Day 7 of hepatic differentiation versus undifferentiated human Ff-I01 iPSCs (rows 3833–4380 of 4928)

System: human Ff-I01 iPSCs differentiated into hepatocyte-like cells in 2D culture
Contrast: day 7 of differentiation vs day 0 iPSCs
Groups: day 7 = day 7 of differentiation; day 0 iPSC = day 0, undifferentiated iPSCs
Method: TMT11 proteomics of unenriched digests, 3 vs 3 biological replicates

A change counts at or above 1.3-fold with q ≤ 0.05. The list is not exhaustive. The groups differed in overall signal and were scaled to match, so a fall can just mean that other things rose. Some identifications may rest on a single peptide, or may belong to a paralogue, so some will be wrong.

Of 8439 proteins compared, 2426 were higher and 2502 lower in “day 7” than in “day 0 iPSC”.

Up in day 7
C7orf50: 1.6x; CCDC59: 1.6x; GRN: 1.6x; DNAJC11: 1.6x; ATP5PB: 1.6x; TIMM9: 1.6x; LPAR2: 1.6x; PLD2: 1.6x; PPP1R13L: 1.6x; PEX13: 1.6x; KDM5B: 1.6x; DMAP1: 1.6x; PIEZO1: 1.6x; SUMF1: 1.6x; RAB21: 1.6x; NCOR1: 1.6x; RSL24D1: 1.6x; PBX2: 1.6x; TUFT1: 1.5x; CCDC93: 1.5x; MRPL23: 1.5x; TMEM9: 1.5x.
CBR3: 1.5x; SCRN1: 1.5x; UBN2: 1.5x; NDUFB2: 1.5x; HNRNPR: 1.5x; NSUN5: 1.5x; ANTXR2: 1.5x; FKBP11: 1.5x; CHPT1: 1.5x; SIDT2: 1.5x; ARHGEF11: 1.5x; RAVER1: 1.5x; GATD3: 1.5x; HNRNPA0: 1.5x; ZCCHC17: 1.5x; MAL2: 1.5x; CS: 1.5x; IER3IP1: 1.5x; CARHSP1: 1.5x; SDCBP: 1.5x; MRPS12: 1.5x; ABTB2: 1.5x.
UQCC6: 1.5x; PPIF: 1.5x; CAPN5: 1.5x; CHPF2: 1.5x; IMP4: 1.5x; MTCH2: 1.5x; AQR: 1.5x; IGSF8: 1.5x; GPX7: 1.5x; CKB: 1.5x; RBM42: 1.5x; MED1: 1.5x; HADHA: 1.5x; MED9: 1.5x; TAF1A: 1.5x; SESN2: 1.5x; DPP4: 1.5x; DERPC: 1.5x; UFSP2: 1.5x; RBFOX2: 1.5x; CRNKL1: 1.5x; POLR1E: 1.5x.
PIGU: 1.5x; RUFY2: 1.5x; SCARB1: 1.5x; NDUFB4: 1.5x; MED13: 1.5x; GFM2: 1.5x; FYTTD1: 1.5x; OAT: 1.5x; POLR2K: 1.5x; DDR1: 1.5x; COX5A: 1.5x; PTPN14: 1.5x; ZKSCAN8: 1.5x; KLHL22: 1.5x; USF2: 1.5x; TMEM126A: 1.5x; SYPL1: 1.5x; SLC25A38: 1.5x; MAIP1: 1.5x; FLOT1: 1.5x; PCNT: 1.5x; INIP: 1.5x.
USF1: 1.5x; YARS2: 1.5x; FERMT2: 1.5x; VPS72: 1.5x; ZNF408: 1.5x; POGLUT1: 1.5x; DBT: 1.5x; GOLM2: 1.5x; NOP58: 1.5x; RGPD5: 1.5x; LRRC8B: 1.5x; PCGF2: 1.5x; NDUFS5: 1.5x; SART1: 1.5x; COA3: 1.5x; NAA60: 1.5x; MARCHF5: 1.5x; DGCR2: 1.5x; INTS10: 1.5x; ZZZ3: 1.5x; TMEM134: 1.5x; CENPV: 1.5x.
D2HGDH: 1.5x; TAF12: 1.5x; FBL: 1.5x; TEX2: 1.5x; PTRH2: 1.5x; ORMDL2: 1.5x; MRPS6: 1.5x; STARD3: 1.5x; VDAC1: 1.5x; ZC3H13: 1.5x; CNPY3: 1.5x; COG2: 1.5x; GRPEL2: 1.5x; VEZF1: 1.5x; MFAP1: 1.5x; SYF2: 1.5x; TERF2IP: 1.5x; AFAP1: 1.5x; CCDC9: 1.5x; LAMP2: 1.5x; RTN4: 1.5x; TAF4: 1.5x.
IWS1: 1.5x; NXF1: 1.5x; TAF5L: 1.5x; STIM2: 1.5x; NHERF1: 1.5x; DBN1: 1.5x; FAM83H: 1.5x; CNTROB: 1.5x; CMC1: 1.5x; HCCS: 1.5x; ZNF512: 1.5x; SH3BGR: 1.5x; FTSJ3: 1.5x; TEFM: 1.5x; SNRNP70: 1.5x; CLCN5: 1.5x; APTX: 1.5x; NDUFS6: 1.5x; CSNK1A1: 1.5x; STXBP3: 1.5x; GATAD2A: 1.5x; PPIE: 1.5x.
LETM1: 1.5x; ACBD5: 1.5x; HNRNPAB: 1.5x; SLC38A10: 1.5x; GNAI3: 1.5x; TAF3: 1.5x; NDUFB1: 1.5x; C8orf82: 1.5x; L3MBTL3: 1.5x; TRMT61A: 1.5x; CEMIP2: 1.5x; MTFR1L: 1.5x; COX11: 1.5x; SCAMP3: 1.5x; HSPA12A: 1.5x; DLD: 1.5x; ACSF2: 1.5x; PRKCSH: 1.5x; BRD4: 1.5x; MYO1D: 1.5x; MED18: 1.5x; INTS5: 1.5x.
HDGFL3: 1.5x; RBM3: 1.5x; PLXNB2: 1.5x; CSTF1: 1.5x; UBAP2: 1.5x; MRPS16: 1.5x; PPIG: 1.5x; NDUFB8: 1.5x; HSD11B2: 1.5x; SMPDL3A: 1.5x; TTC19: 1.5x; YIPF3: 1.5x; CCDC127: 1.5x; POGZ: 1.5x; BCAT2: 1.5x; SAMM50: 1.5x; SLC46A1: 1.5x; DDX5: 1.5x; KMT2D: 1.5x; ZNF22: 1.5x; C1GALT1C1: 1.5x; RNF169: 1.5x.
CSTF3: 1.5x; PBRM1: 1.5x; BAIAP2: 1.5x; ATG9A: 1.5x; BICRA: 1.5x; PRKRIP1: 1.5x; PRAG1: 1.5x; PRDX5: 1.5x; RRP8: 1.5x; DHX34: 1.5x; DDX31: 1.5x; FADS1: 1.5x; RBM7: 1.5x; MED6: 1.5x; MTA1: 1.5x; ACTB: 1.5x; BUD31: 1.5x; ASPH: 1.5x; GCSH: 1.5x; NT5C2: 1.5x; PRPF4: 1.5x; C1GALT1: 1.5x.
ALG8: 1.5x; APP: 1.5x; AFG1L: 1.5x; INTS8: 1.5x; ETFA: 1.5x; PDS5A: 1.5x; ZC3H8: 1.5x; LSG1: 1.5x; TMED2: 1.5x; PC: 1.5x; ATPAF2: 1.5x; PWP1: 1.5x; PLA2G15: 1.4x; SON: 1.4x; TMED1: 1.4x; TPM1: 1.4x; POGLUT2: 1.4x; RRAGC: 1.4x; GTF2H4: 1.4x; NUMB: 1.4x; TSPAN18: 1.4x; ATP6V1G1: 1.4x.
EP400: 1.4x; DYNLL1: 1.4x; INTS6: 1.4x; PRPF19: 1.4x; MRPS26: 1.4x; TPM3: 1.4x; CDC73: 1.4x; SMARCA4: 1.4x; INSR: 1.4x; CHCHD1: 1.4x; CLPX: 1.4x; CTSD: 1.4x; DNTTIP1: 1.4x; RAB4B: 1.4x; ALDH6A1: 1.4x; RNF34: 1.4x; RBM5: 1.4x; TRIM59: 1.4x; CPEB4: 1.4x; U2AF1: 1.4x; PLRG1: 1.4x; MRPS35: 1.4x.
PHLDB3: 1.4x; SLC25A19: 1.4x; TRIM68: 1.4x; SCAF4: 1.4x; PCDH1: 1.4x; CCAR2: 1.4x; ATP5PD: 1.4x; RBM4: 1.4x; RRP15: 1.4x; UQCRQ: 1.4x.

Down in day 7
KPNA3: 1.6x; VPS26A: 1.6x; ARHGEF26: 1.6x; RELCH: 1.6x; ARMC6: 1.6x; CDC23: 1.6x; NTHL1: 1.6x; GLO1: 1.6x; TBC1D9B: 1.6x; GGA1: 1.6x; NAA40: 1.6x; EEF1D: 1.6x; VARS2: 1.6x; C12orf43: 1.6x; FPGS: 1.6x; METTL21A: 1.6x; COPZ1: 1.6x; PEA15: 1.6x; MTHFR: 1.6x; PRDX1: 1.6x; BCAM: 1.6x; PHKG2: 1.6x.
OSBPL3: 1.6x; NUDT12: 1.6x; AASDHPPT: 1.6x; PDCD10: 1.6x; RAB13: 1.6x; COQ5: 1.6x; PAAF1: 1.6x; CYP2S1: 1.6x; IST1: 1.6x; NECAP2: 1.6x; CHMP3: 1.6x; NUDT15: 1.6x; FLCN: 1.6x; CHKA: 1.6x; GPALPP1: 1.6x; CCT7: 1.6x; ANKIB1: 1.6x; TPT1: 1.6x; PMVK: 1.6x; FKBP5: 1.6x; PPP2R5E: 1.6x; CDC37: 1.6x.
CCT2: 1.6x; IQGAP3: 1.6x; GPM6B: 1.6x; NFYB: 1.6x; TBCC: 1.6x; MAP2K1: 1.6x; SCYL2: 1.6x; PLAA: 1.6x; CLDN6: 1.6x; PPIP5K2: 1.6x; ZNF787: 1.6x; HEATR3: 1.6x; C19orf12: 1.6x; PPP1R21: 1.6x; EIF3E: 1.6x; PEX19: 1.6x; ZPR1: 1.6x; IPO13: 1.6x; DBNL: 1.6x; NCK2: 1.6x; AKR7A2: 1.6x; BICD2: 1.6x.
ZFYVE16: 1.6x; CRKL: 1.6x; GRB2: 1.6x; VIPAS39: 1.6x; VAC14: 1.6x; OSBPL9: 1.6x; RPS23: 1.6x; PCBP2: 1.6x; METTL5: 1.6x; PSME3IP1: 1.6x; ABAT: 1.6x; CHURC1-FNTB: 1.6x; CAP1: 1.6x; TRAP1: 1.6x; NUDT2: 1.6x; AGMAT: 1.6x; WDR48: 1.6x; RPL30: 1.6x; TLK1: 1.6x; MTMR14: 1.6x; CRYZ: 1.6x; LGALS8: 1.6x.
DHX29: 1.6x; NEDD8-MDP1: 1.6x; TSEN34: 1.6x; DNAJC13: 1.6x; UBXN1: 1.6x; MAP7D3: 1.6x; ARF5: 1.6x; C15orf39: 1.6x; ZNF706: 1.6x; IQSEC1: 1.6x; PBX1: 1.6x; SETMAR: 1.6x; EIF3D: 1.6x; PIK3C3: 1.6x; SHPK: 1.6x; TBC1D14: 1.6x; ITGA7: 1.6x; HECTD3: 1.6x; TWF1: 1.6x; PDLIM2: 1.5x; NUDT16: 1.5x; MVD: 1.5x.
WASHC4: 1.5x; ZNF8: 1.5x; KLHL42: 1.5x; PABPC4: 1.5x; RNH1: 1.5x; GRB7: 1.5x; BCCIP: 1.5x; AVL9: 1.5x; EIF3I: 1.5x; OPLAH: 1.5x; GFPT1: 1.5x; KNL1: 1.5x; GCFC2: 1.5x; SCYL1: 1.5x; GPR75-ASB3: 1.5x; WDR45B: 1.5x; PXN: 1.5x; STK38L: 1.5x; TNPO2: 1.5x; VPS51: 1.5x; PDCD2L: 1.5x; TCP1: 1.5x.
SNX9: 1.5x; ZNF451: 1.5x; HPS5: 1.5x; KIF18A: 1.5x; AP5B1: 1.5x; NEK3: 1.5x; EIF3C: 1.5x; SMAD4: 1.5x; HSD17B8: 1.5x; SLBP: 1.5x; PPP6R1: 1.5x; GPHN: 1.5x; CARS1: 1.5x; AACS: 1.5x; CCDC88C: 1.5x; RPS10: 1.5x; TSC22D4: 1.5x; TRNT1: 1.5x; CUL3: 1.5x; TSC1: 1.5x; PRMT9: 1.5x; YWHAZ: 1.5x.
WDR41: 1.5x; RPS19: 1.5x; PTPN12: 1.5x; NAALAD2: 1.5x; SPINDOC: 1.5x; WIPF2: 1.5x; TUBGCP4: 1.5x; SKP1: 1.5x; GAPVD1: 1.5x; CRADD: 1.5x; ACSL4: 1.5x; EIF4E2: 1.5x; DESI1: 1.5x; DUS3L: 1.5x; MAPK15: 1.5x; EIF3F: 1.5x; VTA1: 1.5x; COMMD4: 1.5x; TBC1D22A: 1.5x; IGF2R: 1.5x; ZC3H10: 1.5x; SSB: 1.5x.
ARHGEF18: 1.5x; CCT6A: 1.5x; GEMIN7: 1.5x; SPRYD4: 1.5x; DFFA: 1.5x; TRAF2: 1.5x; PRPF40B: 1.5x; WDR12: 1.5x; RPL38: 1.5x; TSC2: 1.5x; DLGAP4: 1.5x; AP1B1: 1.5x; FKBP15: 1.5x; PANK3: 1.5x; CCT3: 1.5x; ANTXR1: 1.5x; NF1: 1.5x; CD47: 1.5x; DSCR3: 1.5x; MAP2K4: 1.5x; ANKRD17: 1.5x; AUH: 1.5x.
FAM114A2: 1.5x; NIT1: 1.5x; USP28: 1.5x; C2orf76: 1.5x; MLST8: 1.5x; SEC23A: 1.5x; EEFSEC: 1.5x; LANCL2: 1.5x; TRMT1: 1.5x; CENPO: 1.5x; AP4S1: 1.5x; ERC1: 1.5x; PPP2R2A: 1.5x; ANXA6: 1.5x; UNC45A: 1.5x; PIK3R4: 1.5x; STXBP1: 1.5x; CLSPN: 1.5x; DTD1: 1.5x; LIN7C: 1.5x; ENSA: 1.5x; GPRC5B: 1.5x.
FTSJ1: 1.5x; KCMF1: 1.5x; KIF20B: 1.5x; MAP4K5: 1.5x; RRAS: 1.5x; YJU2: 1.5x; TCEAL4: 1.5x; EPS15L1: 1.5x; IRF2BP2: 1.5x; WASHC2C: 1.5x; HERC4: 1.5x; MKL1: 1.5x; SBNO1: 1.5x; PMS2: 1.5x; ENPP1: 1.5x; SNX33: 1.5x; PNO1: 1.5x; OGA: 1.5x; RPL10A: 1.5x; SDC1: 1.5x; FBXO7: 1.5x; NMT2: 1.5x.
EDC4: 1.5x; TCAF1: 1.5x; TAB2: 1.5x; EDC3: 1.5x; XRCC4: 1.5x; KIF5C: 1.5x; USP7: 1.5x; PACSIN2: 1.5x; AK6: 1.5x; NOS1AP: 1.5x; KPNA6: 1.5x; WDR7: 1.5x; RABGGTA: 1.5x; DCP2: 1.5x; KIF1B: 1.5x; TECPR2: 1.5x; RAI14: 1.5x; FHL3: 1.5x; EP300: 1.5x; DYM: 1.5x; CPNE1: 1.5x; POLR3C: 1.5x.
UNC119B: 1.5x; PKN1: 1.5x; LRRFIP2: 1.5x; CNOT7: 1.5x; BRCA1: 1.5x; PPM1H: 1.5x; PUS1: 1.5x; ATF7IP: 1.5x; RALGAPA2: 1.5x; ROCK1: 1.5x.